# Homo sapiens ZFP36L2 (mRNA decay activator protein ZFP36L2) [P47974] (entries 1 to 155 of 311)

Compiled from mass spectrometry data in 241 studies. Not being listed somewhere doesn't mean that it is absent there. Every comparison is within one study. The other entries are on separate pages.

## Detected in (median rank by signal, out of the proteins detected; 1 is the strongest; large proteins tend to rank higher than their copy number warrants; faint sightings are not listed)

HEL cells: rank 1500 of 5500 (1 study)
PEO1 cells: rank 1900 of 6300 (1 study)
cultured breast cell line: rank 2000 of 6900 (1 study)
epidermis of skin equivalent: rank 1500 of 3700 (1 study)
bronchial epithelial cells: rank 1900 of 5500 (1 study)
HPDE cells: rank 1300 of 2500 (1 study)
1321N1 cells: rank 2600 of 11000 (1 study)
HFFF-TERT fibroblasts (Homo sapiens with human cytomegalovirus): rank 2000 of 5800 (1 study)
U937 cells: rank 2000 of 5400 (4 studies, 1200 to 4600)
aortic smooth muscle cells: rank 2000 of 5300 (1 study)
OCI-AML3 cells: rank 2200 of 6000 (1 study)
bronchial epithelial cells (Homo sapiens with Severe acute respiratory syndrome coronavirus 2): rank 2100 of 5400 (1 study)
bronchial epithelial cells (Homo sapiens with Severe acute respiratory syndrome-related coronavirus): rank 2100 of 5400 (1 study)
OCI cells: rank 1600 of 2900 (1 study)
SK-N-BE(2) cells: rank 2700 of 7600 (1 study)
keratinocytes: rank 2000 of 4000 (3 studies, 1700 to 2600)
KM12 cells: rank 2600 of 6700 (1 study)
AML cells: rank 2500 of 6200 (2 studies, 2400 to 2600)
cancer cell lines: rank 2800 of 7300 (1 study)
soleus muscle: rank 2500 of 5800 (1 study)
induced hepatocytes: rank 2600 of 5900 (1 study)
N/TERT keratinocytes: rank 2300 of 4700 (1 study)
JJN-3 cells: rank 3200 of 8400 (1 study)
LS180 cells: rank 3700 of 11000 (1 study)
MV4-11 cells: rank 2900 of 6300 (4 studies, 1900 to 4100)
mesenchymal stem cells: rank 3000 of 6900 (2 studies, 2300 to 3700)
articular chondrocytes: rank 3200 of 7200 (1 study)
jejunal enteroids: rank 3100 of 6700 (1 study)
MCF10A cells: rank 3500 of 8400 (2 studies)
KG-1a cells: rank 3000 of 6000 (1 study)
PL-21 cells: rank 3000 of 5700 (1 study)
synovial fibroblasts: rank 3000 of 6000 (1 study)
breast tumor: rank 3000 of 5700 (2 studies, 1500 to 4500)
SKM-1 cells: rank 3100 of 6000 (1 study)
skin fibroblasts: rank 3400 of 7300 (2 studies, 2900 to 4000)
dermal fibroblasts: rank 3400 of 7100 (2 studies, 2900 to 3900)
OV81.2 cells: rank 3400 of 7200 (1 study)
OCI-AML5 cells: rank 3100 of 5900 (1 study)
HL-60 cells: rank 3200 of 5800 (2 studies, 2500 to 3900)
K562 cells: rank 3600 of 7300 (7 studies, 1700 to 5600)
bone marrow mesenchymal stromal cells: rank 3200 of 5800 (1 study)
EOL-1 cells: rank 3300 of 5900 (1 study)
glioma stem cells: rank 3900 of 8500 (2 studies, 3300 to 4600)
U-87 MG cells: rank 3800 of 7900 (2 studies, 3300 to 4200)
LM3 cells: rank 3100 of 5300 (1 study)
SNU-423 cells: rank 3500 of 6600 (1 study)
SIG-M5 cells: rank 3300 of 5800 (1 study)
EGI-1 cells: rank 3300 of 5800 (1 study)
A549 cells: rank 3900 of 8000 (4 studies, 2800 to 4800)
MM6 cells: rank 3400 of 5900 (1 study)
retinal pigment epithelium: rank 3700 of 7100 (1 study)
peripheral blood leukocytes: rank 2800 of 4100 (1 study)
RKO cells: rank 3800 of 7400 (1 study)
OCI-AML2 cells: rank 3200 of 5200 (2 studies, 3100 to 3300)
PLB-985 cells: rank 3400 of 5900 (1 study)
OKF6/TERT1 cells: rank 2900 of 4100 (1 study)
ML-2 cells: rank 3400 of 5800 (1 study)
gingival fibroblasts (Homo sapiens with Human alphaherpesvirus 1): rank 3200 of 5200 (1 study)
NB4 cells: rank 3500 of 6000 (1 study)
Mono-Mac-6 cells: rank 3500 of 6000 (1 study)
OV231 cells: rank 3900 of 7200 (1 study)
UT-7 cells: rank 3500 of 5900 (1 study)
Kasumi-1 cells: rank 3500 of 5900 (1 study)
A375 cells: rank 3800 of 6800 (5 studies, 1600 to 4300)
MM.1S cells: rank 3500 of 5900 (5 studies, 3100 to 4700)
SK-N-SH cells (Homo sapiens with Severe acute respiratory syndrome coronavirus 2): rank 3100 of 4600 (1 study)
organotypic epidermis: rank 3800 of 6700 (1 study)
kidney: rank 3100 of 4500 (1 study)
Jurkat cells: rank 4100 of 7700 (5 studies, 2900 to 5600)
HCCLM3 cells: rank 3600 of 5800 (1 study)
GP2d cells: rank 3900 of 6700 (1 study)
HBEC3-KT cells: rank 3200 of 4600 (1 study)
Caco-2 cells: rank 3300 of 4900 (4 studies, 2500 to 4700)
HaCaT cells: rank 4400 of 8400 (1 study)
NCI-H929 cells: rank 4400 of 8500 (1 study)
H460 cells: rank 3900 of 6500 (1 study)
LP-1 cells: rank 4400 of 8100 (1 study)
induced pluripotent stem cells: rank 4300 of 8000 (7 studies, 1900 to 5300)
MFM223 and MDA-MB-231 cells: rank 4000 of 6900 (1 study)
THP-1 cells: rank 3600 of 5600 (4 studies, 3100 to 4400)
KG-1 cells: rank 3800 of 6000 (1 study)
IMR-90 cells: rank 4200 of 7500 (1 study)
Caco-2 cells (Homo sapiens with Severe acute respiratory syndrome coronavirus 2): rank 3800 of 5900 (2 studies, 3100 to 4500)
ME-1 cells: rank 3700 of 5800 (1 study)
OCI-Ly1 cells: rank 4400 of 7900 (1 study)
dermal microvascular endothelial cells: rank 4000 of 6700 (2 studies, 3700 to 4400)
SUM159PT cells: rank 3900 of 6400 (2 studies, 3600 to 4300)
hTERT RPE-1 cells: rank 4400 of 7800 (2 studies, 4300 to 4500)
adrenal gland: rank 3900 of 6300 (1 study)
MD55A3 cells: rank 4400 of 7700 (1 study)
CD34+ hematopoietic stem/progenitor cells: rank 4200 of 7000 (1 study)
MIA PaCa-2 cells: rank 4600 of 8600 (1 study)
U1 cells (Homo sapiens with Human immunodeficiency virus 1): rank 4000 of 6400 (1 study)
BJ-5ta cells: rank 4000 of 6400 (1 study)
MDA-MB-231 cells: rank 4400 of 7900 (2 studies, 4100 to 4800)
HepG2 cells: rank 4500 of 7800 (7 studies, 2900 to 5600)
HEK293 cells: rank 4400 of 7400 (14 studies, middle half 3800 to 4900)
OE33 cells: rank 3800 of 5500 (1 study)
patient-derived tumoroids: rank 4200 of 6600 (1 study)
foreskin fibroblasts: rank 4800 of 9000 (1 study)
Flp-In 293 cells: rank 4500 of 7700 (1 study)
GAMG cells: rank 4400 of 7400 (1 study)
blastocyst: rank 3900 of 5800 (1 study)
T-ALL cells: rank 4500 of 7500 (1 study)
endothelial colony forming cells: rank 4700 of 8300 (1 study)
HEK293T cells: rank 4600 of 7800 (9 studies, middle half 4300 to 4800)
MDA-MB-468 cells: rank 5400 of 11000 (1 study)
gastric cancer cell lines: rank 4500 of 7500 (1 study)
pancreas: rank 4200 of 6400 (1 study)
iPSC-derived retinal pigment epithelium: rank 4500 of 7600 (1 study)
MOLT-4 cells: rank 4100 of 6100 (1 study)
colorectal cancer organoids: rank 4200 of 6300 (2 studies, 3900 to 4400)
urothelial cells (Homo sapiens with BK polyomavirus): rank 4600 of 7500 (1 study)
embryoid bodies: rank 5200 of 9500 (1 study)
mobilized peripheral blood CD34+ cells: rank 4900 of 8300 (1 study)
HUVEC-CS cells: rank 4100 of 5900 (1 study)
peripheral blood mononuclear cells: rank 4400 of 6600 (1 study)
leukemic stem/progenitor cells: rank 4700 of 7800 (1 study)
KM12SM cells: rank 4400 of 6700 (1 study)
QBI-293 cells: rank 4500 of 7000 (1 study)
iPSC-derived cardiomyocytes: rank 5100 of 8800 (2 studies, 4300 to 5800)
PC-3 cells: rank 4900 of 8300 (2 studies, 4700 to 5100)
HT-29 cells: rank 5200 of 9100 (3 studies, 3200 to 6200)
HAP1 cells: rank 5000 of 8600 (3 studies, 4500 to 6500)
OPM-2 cells: rank 4900 of 8100 (1 study)
SW1463 cells: rank 5100 of 8600 (1 study)
Huh7 cells (Homo sapiens with Severe acute respiratory syndrome coronavirus 2): rank 4800 of 7600 (1 study)
Hep3B2.1-7 cells: rank 4400 of 6600 (1 study)
HFFF2 cells: rank 4500 of 6700 (1 study)
ovarian tumor: rank 4400 of 6400 (1 study)
urothelial cells: rank 4800 of 7500 (1 study)
colon organoids: rank 4700 of 7400 (1 study)
trophectoderm-like cells: rank 5100 of 8600 (1 study)
HCT116 cells: rank 5200 of 9000 (3 studies, 3100 to 5900)
H1299 cells: rank 4800 of 7500 (2 studies, 4300 to 5300)
SNU-C5 cells (Homo sapiens with Escherichia coli): rank 5300 of 9100 (1 study)
LNCaP AI cells: rank 4600 of 6700 (1 study)
MOLM-13 cells: rank 4900 of 7600 (2 studies, 4000 to 5800)
fibroblasts (Homo sapiens with human cytomegalovirus): rank 4500 of 6600 (1 study)
1BR3-hTERT cells: rank 4800 of 7400 (1 study)
Calu-3 cells: rank 4800 of 7400 (1 study)
HMC3 cells: rank 5100 of 8200 (1 study)
pericytes (Homo sapiens with Severe acute respiratory syndrome coronavirus 2): rank 4600 of 6500 (1 study)
OVCAR-3 cells: rank 5300 of 8700 (2 studies, 4400 to 6100)
KM12C cells: rank 4700 of 6800 (1 study)
LPS141 cells: rank 5100 of 8200 (1 study)
blood outgrowth endothelial cells: rank 5200 of 8300 (1 study)
293T cells: rank 5000 of 7600 (1 study)
SNU-C5 cells: rank 5100 of 8000 (1 study)
HUVEC: rank 5400 of 8900 (2 studies, 5300 to 5600)
Calu-3 cells (Homo sapiens with Severe acute respiratory syndrome coronavirus 2): rank 4900 of 7400 (1 study)
N/TERT-1 keratinocytes: rank 4800 of 6900 (1 study)
PSN1 cells: rank 5400 of 8900 (1 study)
liver endothelial cells: rank 5300 of 8400 (1 study)
BT-549 cells: rank 5000 of 7500 (1 study)